Title: Compounds identified in Escherichia coli liquid cultures without added xenobiotics

Escherichia coli was grown in liquid culture and sampled over a time course for untargeted LC-MS/MS. These cultures were untreated controls for a biotransformation study in which parallel cultures were given a pooled mix of two sulfonamide antibiotics (sulfamethoxazole, sulfadimethoxine), the azole fungicide cyproconazole and the herbicide asulam. Compounds were named by spectral library matching, which captures only a small part of the metabolome.

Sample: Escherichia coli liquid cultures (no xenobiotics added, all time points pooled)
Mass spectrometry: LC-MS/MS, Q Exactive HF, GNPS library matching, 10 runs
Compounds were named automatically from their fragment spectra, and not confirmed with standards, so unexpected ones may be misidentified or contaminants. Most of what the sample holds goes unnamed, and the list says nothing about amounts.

cyclo(Tyr-Pro): found in 10 of 10 runs; C10:0 N-Acyl tyrosine: found in 7 of 10 runs; Lumichrome: found in 6 of 10 runs; Phe-C8:0: found in 5 of 10 runs; Trp-C8:0: found in 4 of 10 runs; Tyr-C8:0: found in 2 of 10 runs.

Matches include cyclo(Tyr-Pro), lumichrome and N-acyl derivatives of tyrosine, phenylalanine and tryptophan with medium-length acyl chains. Cyclic dipeptides and riboflavin breakdown products can also be present in complex growth media, so not every compound here is necessarily made by E. coli itself.